Large ribosomal subunit protein uL5 (rplE) in Bacillus subtilis [P12877]

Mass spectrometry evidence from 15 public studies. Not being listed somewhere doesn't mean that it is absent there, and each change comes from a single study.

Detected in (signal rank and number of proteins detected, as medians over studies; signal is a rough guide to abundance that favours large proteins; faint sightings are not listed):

• cultured cells; no. 26 of 1600 (9 studies, middle half 13 to 92)
• pellicle biofilm; no. 34 of 2500 (1 study)
• spores; no. 69 of 1500 (2 studies, 65 to 73)
• spores and germinating cells; no. 190 of 1500 (1 study)

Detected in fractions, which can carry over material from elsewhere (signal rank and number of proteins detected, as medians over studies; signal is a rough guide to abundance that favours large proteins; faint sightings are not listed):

• cultured cells, soluble fraction; no. 47 of 1700 (1 study)
• cultured cells, cytosol; no. 49 of 930 (2 studies, 44 to 54)

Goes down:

• 3% ethanol (60 min) vs untreated [Bacillus subtilis PY79 wild-type cells]: 1.8-fold (n=3)
• 3% ethanol (60 min) vs untreated, in stressosome deletion strain [Bacillus subtilis PY79 cells with clean deletion of rsbRA-rsbS and all other stressosome components]: 1.9-fold (n=3)
• 3% ethanol (60 min) vs untreated, in rsbRA/rsbS stop-codon strain [Bacillus subtilis PY79 cells with stop codons in rsbRA and rsbS and deletion of other stressosome components]: 1.6-fold (n=3)
• 60 min at 54 °C vs before heat shock, wild type [Bacillus subtilis cultures grown in LB medium at 37 °C]: 1.9-fold (n=3)
• 30 min at 54 °C vs before heat shock, ymcA deletion [Bacillus subtilis cultures grown in LB medium at 37 °C]: 1.7-fold (n=3)
• 60 min at 54 °C vs before heat shock, ymcA deletion [Bacillus subtilis cultures grown in LB medium at 37 °C]: 1.9-fold (n=3)
• transition phase vs late exponential phase, wild type [Bacillus subtilis 168 cells grown in LB]: 2.3-fold (n=4)